# Homo sapiens MYH9 Myosin-9 [P35579] (entries 1 to 285 of 1713)

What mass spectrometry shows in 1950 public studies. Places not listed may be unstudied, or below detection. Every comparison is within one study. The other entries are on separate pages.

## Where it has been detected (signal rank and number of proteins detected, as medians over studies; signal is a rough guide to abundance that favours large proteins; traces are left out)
- kidney tubular epithelial cells: no. 1 of 9200 (1 study)
- OCI-Ly1 cells: no. 1 of 7900 (1 study)
- RC-K8 cells: no. 1 of 7800 (1 study)
- hepatic stellate cells: no. 1 of 6400 (1 study)
- luminal progenitor cells: no. 1 of 5800 (1 study)
- T2 cells: no. 1 of 4700 (1 study)
- KMS-34 cells: no. 1 of 4700 (1 study)
- JJN-3 cells: no. 2 of 8400 (1 study)
- renal proximal tubular epithelial cells (Homo sapiens with BK polyomavirus): no. 2 of 7500 (1 study)
- fibroblasts (Homo sapiens with Murine respirovirus): no. 2 of 7300 (1 study)
- embryoid bodies: no. 2 of 7200 (1 study)
- HFFF2 cells: no. 2 of 6700 (1 study)
- MRC-5 cells (Homo sapiens with Simian adenovirus Y25 with Severe acute respiratory syndrome coronavirus 2): no. 2 of 5900 (1 study)
- KM12L4a cells: no. 2 of 5600 (1 study)
- astrocytes (Homo sapiens with Severe acute respiratory syndrome coronavirus 2): no. 2 of 5600 (1 study)
- memory T cells: no. 2 of 5500 (1 study)
- naive T cells: no. 2 of 5400 (1 study)
- podocytes: no. 2 of 2700 (2 studies, 1 to 2)
- SK-N-SH cells (Homo sapiens with Severe acute respiratory syndrome coronavirus 2): no. 2 of 4600 (1 study)
- HLE-B3 cells: no. 2 of 4600 (1 study)
- AC16 cells (Homo sapiens with Severe acute respiratory syndrome coronavirus 2): no. 2 of 4400 (1 study)
- HK-2 cells (Homo sapiens with Severe acute respiratory syndrome coronavirus 2): no. 2 of 4300 (1 study)
- OKF6/TERT1 cells: no. 2 of 4100 (1 study)
- C-28/I2 cells: no. 2 of 3800 (1 study)
- CHME3 cells: no. 2 of 3800 (1 study)
- MRC-5 cells: no. 2 of 3500 (3 studies, 2 to 5)
- iPSC-derived astrocytes (Homo sapiens with JC polyomavirus): no. 3 of 7600 (1 study)
- renal proximal tubular epithelial cells: no. 3 of 7500 (1 study)
- urothelial cells (Homo sapiens with BK polyomavirus): no. 3 of 7500 (1 study)
- urothelial cells: no. 3 of 7500 (1 study)
- UPMD2 cells: no. 2 of 3200 (1 study)
- osteoblasts: no. 3 of 7100 (1 study)
- pancreatic neuroendocrine neoplasm: no. 3 of 7000 (1 study)
- CD34+ hematopoietic stem/progenitor cells: no. 3 of 7000 (1 study)
- HFFF-TERT fibroblasts (Homo sapiens with Vaccinia virus): no. 3 of 6900 (2 studies, 2 to 4)
- HFFF-TERT fibroblasts: no. 3 of 6900 (2 studies, 2 to 4)
- liver sinusoidal endothelial cells: no. 3 of 6800 (1 study)
- HFFF2 cells (Homo sapiens with Human betaherpesvirus 5): no. 3 of 6800 (1 study)
- fibroblasts (Homo sapiens with human cytomegalovirus): no. 3 of 6600 (1 study)
- SGBS preadipocytes: no. 2 of 2600 (1 study)
- HaCaT cells (Homo sapiens with Human alphaherpesvirus 1): no. 3 of 5800 (1 study)
- HFFF-TERT fibroblasts (Homo sapiens with human cytomegalovirus): no. 3 of 5800 (1 study)
- iPSC-derived myoblasts: no. 3 of 5700 (1 study)
- Hs 578T cells: no. 3 of 5600 (2 studies, 2 to 4)
- bronchial epithelial cells (Homo sapiens with Severe acute respiratory syndrome-related coronavirus): no. 3 of 5400 (1 study)
- medulla-derived Silk-Ovarioids: no. 1 of 580 (1 study)
- cortex-derived Silk-Ovarioids: no. 1 of 580 (1 study)
- HFFF-TERT fibroblasts (Homo sapiens with Human betaherpesvirus 5): no. 4 of 7000 (2 studies, 3 to 4)
- CD4+CCR6+ T cells: no. 3 of 5000 (1 study)
- umbilical cord blood: no. 2 of 2200 (1 study)
- bladder cancer cell lines: no. 3 of 4900 (1 study)
- mesenchymal stem cells: no. 3 of 4800 (4 studies, 2 to 11)
- dermal lymphatic endothelial cells: no. 3 of 4600 (1 study)
- pancreatic tumor: no. 4 of 7600 (3 studies, 2 to 7)
- KBM-7 cells: no. 4 of 7500 (1 study)
- 1BR3-hTERT cells: no. 4 of 7400 (1 study)
- A-498 cells: no. 4 of 7400 (1 study)
- THP-1 macrophages (Homo sapiens with Vaccinia virus): no. 4 of 7200 (1 study)
- osteosarcoma cells: no. 4 of 7100 (1 study)
- cultured breast cell line: no. 4 of 6900 (1 study)
- mesangial cells: no. 4 of 6800 (1 study)
- kidney tubulointerstitium: no. 4 of 6800 (1 study)
- meibomian gland carcinoma cells: no. 3 of 3800 (1 study)
- TIG-3 cells: no. 4 of 6700 (1 study)
- urothelial tumor cells: no. 3 of 3700 (1 study)
- K029A cells: no. 4 of 6600 (1 study)
- SNU-423 cells: no. 4 of 6600 (1 study)
- bone marrow stromal stem cells: no. 3 of 3700 (1 study)
- SW480 and SW620 cells: no. 3 of 3700 (1 study)
- HUVEC-CS cells: no. 4 of 5900 (1 study)
- myoblasts (Homo sapiens with Zika virus): no. 3 of 3300 (1 study)
- SNU-C5 cells (Homo sapiens with Escherichia coli): no. 5 of 9100 (1 study)
- astrocytes (Homo sapiens with Human immunodeficiency virus 1 with Severe acute respiratory syndrome coronavirus 2): no. 4 of 5600 (1 study)
- lentoid bodies: no. 5 of 8700 (1 study)
- WPMY-1 cells: no. 3 of 3100 (1 study)
- thymus: no. 3 of 3100 (1 study)
- bronchial epithelial cells (Homo sapiens with Severe acute respiratory syndrome coronavirus 2): no. 4 of 5400 (1 study)
- trophectoderm stem cells: no. 3 of 3000 (1 study)
- NALM-6 cells: no. 5 of 8100 (1 study)
- SNU-C5 cells: no. 5 of 8000 (1 study)
- Caco-2 cells (Homo sapiens with Severe acute respiratory syndrome coronavirus 2): no. 4 of 5100 (4 studies, 3 to 63)
- SF188 cells: no. 3 of 2800 (1 study)
- HPNE cells: no. 3 of 2600 (2 studies)
- retinal pigment epithelium: no. 5 of 7100 (1 study)
- giant cell tumor of bone cells: no. 5 of 7000 (1 study)
- WI-38 cells: no. 3 of 2500 (1 study)
- GAMG cells: no. 5 of 7000 (2 studies, 3 to 7)
- naive pluripotent stem cells: no. 4 of 4300 (1 study)
- HFE145 cells: no. 3 of 2400 (1 study)
- SKOV3-IP1 cells: no. 5 of 6300 (1 study)
- HFF cells infected with parasites (Toxoplasma gondii with Homo sapiens): no. 4 of 4000 (1 study)
- urothelial tumoroids: no. 4 of 3800 (1 study)
- NCI-H929 cells: no. 6 of 8500 (1 study)
- lymphoblastoid cells: no. 4 of 3600 (2 studies, 2 to 6)
- SUM159PT cells: no. 5 of 5600 (6 studies, 2 to 190)
- low-grade serous ovarian carcinoma cell lines: no. 5 of 5500 (1 study)
- PNT1A cells: no. 5 of 5300 (1 study)
- low-grade serous ovarian cancer cells: no. 4 of 3400 (1 study)
- HPAC cells: no. 4 of 4300 (2 studies, 3 to 6)
- valve interstitial cells: no. 6 of 7600 (1 study)
- JSQ-3 cells: no. 4 of 3300 (1 study)
- low-density neutrophils: no. 4 of 3200 (1 study)
- HFF-1 cells (Homo sapiens with Human betaherpesvirus 5): no. 5 of 5100 (1 study)
- SW1990 cells: no. 6 of 7000 (1 study)
- platelets: no. 4 of 3100 (7 studies, 3 to 41)
- regulatory T cells: no. 4 of 3100 (1 study)
- lung microvascular endothelial cells: no. 5 of 4600 (1 study)
- liver spheroids: no. 4 of 3700 (2 studies, 2 to 7)
- BJ-5ta cells: no. 6 of 6400 (1 study)
- coronary artery smooth muscle cells: no. 4 of 3600 (2 studies, 3 to 6)
- cervical squamous cell carcinoma cells: no. 6 of 6300 (1 study)
- ovarian carcinoma: no. 5 of 4400 (1 study)
- limbal epithelial stem cells: no. 5 of 4100 (1 study)
- blood platelets: no. 4 of 2600 (4 studies, 1 to 21)
- bone marrow mesenchymal stromal cells: no. 6 of 4800 (2 studies, 3 to 8)
- bone marrow mesenchymal stem cells: no. 5 of 4000 (3 studies, 4 to 120)
- SW1710 cells: no. 4 of 2500 (1 study)
- iPSC-derived retinal pigment epithelium: no. 7 of 7600 (1 study)
- pleura: no. 6 of 5500 (1 study)
- myospheres: no. 4 of 2500 (1 study)
- GSC456 glioblastoma stem cells: no. 7 of 7000 (1 study)
- BxPC-3 cells: no. 4 of 2800 (4 studies, 1 to 14)
- induced regulatory T cells: no. 5 of 3500 (1 study)
- 3D bone model: no. 5 of 3300 (1 study)
- NCI-H1650 cells: no. 5 of 3300 (1 study)
- cerebral thrombus: no. 2 of 530 (1 study)
- pericytes: no. 7 of 6500 (1 study)
- HBEC3-KT cells: no. 6 of 4600 (1 study)
- Hs68 cells: no. 3 of 1200 (1 study)
- tumor: no. 7 of 6200 (1 study)
- GP2d cells: no. 7 of 6200 (1 study)
- CD3+ T cells: no. 5 of 3100 (1 study)
- UPMM2 cells: no. 5 of 3000 (1 study)
- conventional CD4+ T cells: no. 5 of 3000 (1 study)
- decidua: no. 4 of 1900 (1 study)
- neutrophils: no. 5 of 2900 (5 studies, 2 to 55)
- LM2 cells: no. 8 of 7400 (1 study)
- MDA-MB-231-LM2 cells: no. 7 of 5600 (1 study)
- stem cell-derived cerebral organoids: no. 7 of 5600 (1 study)
- synovial membrane: no. 8 of 7000 (1 study)
- pancreatic duct-like organoids: no. 7 of 5200 (2 studies, 4 to 10)
- ACH-3P cells: no. 5 of 2600 (1 study)
- U1 cells (Homo sapiens with Human immunodeficiency virus 1): no. 8 of 6400 (1 study)
- A549 cells (Homo sapiens with Simian adenovirus Y25 with Severe acute respiratory syndrome coronavirus 2): no. 8 of 6400 (1 study)
- enteroids: no. 8 of 6300 (1 study)
- BPH1 cells: no. 4 of 1600 (1 study)
- WM-266-4 cells: no. 5 of 2500 (1 study)
- MEL202 R625G-DEG cells: no. 9 of 7900 (1 study)
- N/TERT keratinocytes: no. 7 of 4700 (1 study)
- prostate tumor xenograft: no. 4 of 1500 (1 study)
- spleen: no. 6 of 3200 (1 study)
- UPMM3 cells: no. 6 of 3200 (1 study)
- acute myeloid leukemia cells: no. 7 of 4300 (1 study)
- placenta barrier model: no. 9 of 7000 (1 study)
- intestinal epithelial cell monolayers: no. 8 of 5500 (1 study)
- A549-hACE2 cells (Homo sapiens with Severe acute respiratory syndrome coronavirus 2): no. 9 of 6700 (1 study)
- A549-hACE2 cells: no. 9 of 6700 (1 study)
- ARPE-19 cells: no. 9 of 6600 (2 studies, 1 to 17)
- pericytes (Homo sapiens with Human immunodeficiency virus 1 with Severe acute respiratory syndrome coronavirus 2): no. 9 of 6500 (1 study)
- HCA2 fibroblasts: no. 5 of 2000 (1 study)
- proximal tubular epithelial cells: no. 9 of 6400 (1 study)
- THP-1 cells (Homo sapiens with Semliki Forest virus): no. 8 of 4900 (1 study)
- NB4 cells: no. 8 of 4900 (2 studies, 4 to 12)
- BT-549 cells: no. 9 of 5900 (4 studies, 5 to 88)
- ileum: no. 7 of 3500 (1 study)
- A431/CCKBR cells: no. 7 of 3500 (1 study)
- hTERT RPE-1 cells: no. 10 of 7100 (3 studies, 2 to 25)
- HPDE cells: no. 6 of 2500 (1 study)
- activated CD4+ T cells: no. 7 of 3400 (1 study)
- MDA-MB-468 cells: no. 9 of 5600 (5 studies, 4 to 21)
- cancer-associated fibroblasts: no. 10 of 6700 (2 studies, 3 to 17)
- mammary epithelial and breast cancer cell lines: no. 8 of 4300 (1 study)
- pericytes (Homo sapiens with Severe acute respiratory syndrome coronavirus 2): no. 10 of 6500 (1 study)
- MCF7 and T47D cells: no. 11 of 7400 (1 study)
- brain microvascular endothelial cells: no. 9 of 4900 (5 studies, 6 to 56)
- ERα-CALUX cells: no. 9 of 4700 (1 study)
- CD8+ T cells: no. 6 of 2100 (5 studies, 4 to 70)
- fibroblasts (Homo sapiens with Human betaherpesvirus 5): no. 11 of 6900 (1 study)
- A549 cells (Homo sapiens with Human adenovirus C serotype 5): no. 10 of 5600 (1 study)
- organotypic epidermis: no. 11 of 6700 (1 study)
- CD4+ T cells: no. 7 of 2700 (5 studies, 3 to 500)
- myoblasts: no. 7 of 2700 (2 studies, 3 to 11)
- Tig120 fibroblasts: no. 8 of 3500 (1 study)
- RPE1 cells: no. 8 of 3000 (6 studies, 3 to 45)
- ABC-1 cells: no. 8 of 3300 (1 study)
- tubulointerstitium: no. 5 of 1300 (1 study)
- BJ fibroblasts: no. 7 of 2500 (1 study)
- SK-N-SH cells (Homo sapiens with West Nile virus): no. 8 of 3200 (1 study)
- SK-N-SH cells (Homo sapiens with Japanese encephalitis virus): no. 8 of 3200 (1 study)
- VM-Cub-1 cells: no. 7 of 2400 (1 study)
- SaOS-2 cells: no. 10 of 5400 (2 studies, 5 to 16)
- SiHa cells (Homo sapiens with Human papillomavirus type 16): no. 9 of 3900 (1 study)
- peripheral blood leukemia cells: no. 11 of 5600 (3 studies, 9 to 13)
- HFE cells: no. 6 of 1700 (1 study)
- MOLT-4 cells: no. 11 of 5600 (2 studies, 4 to 18)
- iPSC-derived cardioids: no. 10 of 4600 (1 study)
- peripheral blood AML blasts: no. 11 of 5500 (1 study)
- craniopharyngioma: no. 9 of 3600 (1 study)
- dental pulp stem cells: no. 10 of 4400 (1 study)
- Hs 766T cells: no. 8 of 2700 (1 study)
- metastatic tumor: no. 7 of 2100 (1 study)
- 1321N1 cells: no. 16 of 11000 (1 study)
- CD34+ bone marrow cells: no. 10 of 4100 (1 study)
- bone marrow-derived mesenchymal stromal cells: no. 4 of 650 (1 study)
- peripheral blood leukocytes: no. 10 of 4100 (1 study)
- HCCLM3 cells: no. 12 of 5800 (1 study)
- astrocytes: no. 10 of 4000 (3 studies, 2 to 24)
- iPSC-derived endothelial cells: no. 13 of 6700 (1 study)
- placental villi (Homo sapiens with Zika virus): no. 9 of 3200 (1 study)
- pancreatic tumor epithelium: no. 9 of 3200 (1 study)
- NCM460 cells: no. 6 of 1300 (1 study)
- ovarian tumor: no. 14 of 7300 (3 studies, 9 to 140)
- internal thoracic artery endothelial cells: no. 9 of 3000 (1 study)
- breast cell lines: no. 8 of 2300 (1 study)
- fibroblasts: no. 12 of 5700 (6 studies, 2 to 53)
- NCI-H1568 cells: no. 14 of 7200 (1 study)
- OCI-AML3 cells: no. 11 of 4300 (3 studies, 9 to 140)
- menstrual blood-derived mesenchymal stem cells: no. 6 of 1300 (1 study)
- bone marrow stromal cells: no. 9 of 2800 (2 studies, 5 to 13)
- iPSC-derived astrocytes: no. 14 of 6800 (4 studies, 12 to 42)
- SK-N-SH cells: no. 10 of 3300 (1 study)
- SCC61 cells: no. 10 of 3300 (1 study)
- tumor pericytes: no. 13 of 5600 (1 study)
- Panc 10.05 cells: no. 13 of 5500 (1 study)
- U251 cells: no. 13 of 5400 (3 studies, 6 to 56)
- metastatic pancreatic ductal adenocarcinoma tumor: no. 15 of 7000 (1 study)
- SU.86.86 cells: no. 16 of 7900 (1 study)
- cancer cell lines: no. 15 of 6900 (2 studies, 7 to 23)
- HUVEC: no. 14 of 6000 (7 studies, 3 to 54)
- THP-1 cells (Homo sapiens with Mycobacterium marinum): no. 10 of 3100 (1 study)
- HFF-1 cells (Homo sapiens with Monkeypox virus): no. 10 of 3000 (1 study)
- OCI-AML5 cells: no. 14 of 5900 (1 study)
- pancreatic tumor stroma: no. 8 of 1900 (1 study)
- DKFZ-BT66 cells: no. 14 of 5700 (1 study)
- cultured cancer cells: no. 17 of 8300 (1 study)
- SK-OV-3 cells: no. 12 of 4400 (4 studies, 6 to 46)
- SUIT-2.028 cells: no. 8 of 1700 (1 study)
- placental villi: no. 11 of 3200 (1 study)
- RS4;11 cells: no. 15 of 5800 (1 study)
- ML-2 cells: no. 15 of 5800 (1 study)
- LS180 cells: no. 21 of 11000 (1 study)
- pancreatic cancer cell lines: no. 12 of 3500 (1 study)
- 92-1 cells: no. 11 of 2900 (1 study)
- lung tumor: no. 14 of 4700 (5 studies, 4 to 94)
- Huh7 cells (Homo sapiens with MERS coronavirus): no. 17 of 6900 (1 study)
- Expi293F cells: no. 12 of 3400 (1 study)
- KG-1a cells: no. 16 of 6000 (1 study)
- patient-derived tumoroids: no. 17 of 6600 (1 study)
- CFPAC-1 cells: no. 10 of 2300 (1 study)
- ascending colon: no. 10 of 2300 (1 study)
- OCI-AML2 cells: no. 16 of 5200 (2 studies, 14 to 17)
- Ewing sarcoma xenograft tumors (Homo sapiens with Mus musculus): no. 16 of 5600 (1 study)
- KGN cells: no. 14 of 4100 (3 studies, 1 to 37)
- foreskin fibroblasts: no. 12 of 3000 (3 studies, 4 to 19)
- exocrine pancreas parenchyma: no. 11 of 2500 (1 study)
- U2OS cells: no. 16 of 5200 (18 studies, middle half 7 to 110)
- EOL-1 cells: no. 17 of 5900 (1 study)
- endothelial cells: no. 12 of 2700 (2 studies, 2 to 21)
- ME-1 cells: no. 17 of 5800 (1 study)
- PL-21 cells: no. 17 of 5700 (1 study)
- SD-1 cells: no. 17 of 5700 (1 study)
- hTERT-BJ-5ta fibroblasts: no. 11 of 2300 (1 study)
- iPSC-derived cardiac cells: no. 19 of 6800 (1 study)
- aortic smooth muscle cells: no. 17 of 5300 (1 study)
- WM239A cells: no. 20 of 7200 (1 study)
- glomerulus: no. 9 of 1400 (5 studies, 1 to 14)
- paraganglioma: no. 14 of 3500 (1 study)
- 451Lu cells: no. 15 of 4000 (1 study)
- pancreatic stroma: no. 11 of 2000 (1 study)
- iris: no. 13 of 2800 (1 study)
- UM-UC-3 cells: no. 16 of 4100 (2 studies, 6 to 26)
- QH cells: no. 15 of 3500 (1 study)
- DKFZ-BT40 cells: no. 19 of 5600 (1 study)
- lung fibroblasts on scaffold: no. 5 of 390 (1 study)
- LNCaP-abl cells: no. 11 of 1900 (1 study)
- RKO cells: no. 19 of 5600 (8 studies, middle half 15 to 29)
- coronary artery endothelial cells: no. 16 of 3900 (4 studies, 7 to 120)
- nasal mucosa: no. 13 of 2400 (2 studies, 7 to 19)
- kidney cortex: no. 15 of 3100 (3 studies, 2 to 170)
- Kasumi-1 cells: no. 18 of 4500 (3 studies, 11 to 29)
- leukocytes: no. 8 of 880 (1 study)
- KG-1 cells: no. 21 of 6000 (1 study)
- SKM-1 cells: no. 21 of 6000 (1 study)
- A1847 cells: no. 18 of 4400 (1 study)
- Burkitt lymphoma tumor: no. 19 of 4900 (1 study)